== Cricetulus griseus CHO-CR, Carbonyl reductase (NADPH) ==

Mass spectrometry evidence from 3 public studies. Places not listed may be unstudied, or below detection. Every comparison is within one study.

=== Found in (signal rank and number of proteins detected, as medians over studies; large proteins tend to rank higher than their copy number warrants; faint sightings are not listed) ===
- CHO-K1 cells  no. 1400 of 3700 (2 studies, 1200 to 1600)
- CHO-K1GS cells  no. 3000 of 4700 (1 study)

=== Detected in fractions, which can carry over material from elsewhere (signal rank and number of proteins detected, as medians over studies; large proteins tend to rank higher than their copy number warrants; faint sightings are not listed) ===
- CHO cells, subcellular fractions pooled  no. 490 of 4600 (1 study)

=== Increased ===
- non-antibody-producing CHO-K1GS cells grown in shake-flask culture; stationary phase (168 h) vs exponential growth phase (96 h): 1.6x (n=4)